Plasma cationic metabolites in aged versus young C57BL/6 mice

Plasma from C57BL/6 mice older than 100 weeks was compared with plasma from young mice aged 7 to 16 weeks. Amino acids, amines and nucleosides were quantified by capillary electrophoresis time-of-flight mass spectrometry.

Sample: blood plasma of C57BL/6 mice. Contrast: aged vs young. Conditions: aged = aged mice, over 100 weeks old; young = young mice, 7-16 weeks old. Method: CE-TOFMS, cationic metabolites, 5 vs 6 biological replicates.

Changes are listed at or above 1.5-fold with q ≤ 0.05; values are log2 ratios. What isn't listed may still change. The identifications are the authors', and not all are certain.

Of 80 compounds compared, 1 was higher and 13 lower in “aged” than in “young”.

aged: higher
compound,log2 fold change
Histamine,+1.0

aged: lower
metabolite,log2 fold change
Trimethylamine N-oxide,-1.7
Carnosine,-1.0
Trigonelline,-1.0
Hydroxyproline,-1.0
Tyrosine,-0.9
Sarcosine,-0.9
Methionine,-0.8
Thiamine,-0.7
Threonine,-0.6
beta-Alanine,-0.6

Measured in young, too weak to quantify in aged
compound,replicates detected
Inosine,6/6
Xanthine,6/6
Hypoxanthine,6/6

Many compounds lower in old mice derive from food or gut microbes, including trimethylamine N-oxide and trigonelline. These changes may partly reflect differences in diet or microbiota between cohorts. Inosine, hypoxanthine and xanthine were not detected in aged plasma; plasma purines are sensitive to how blood is handled after collection.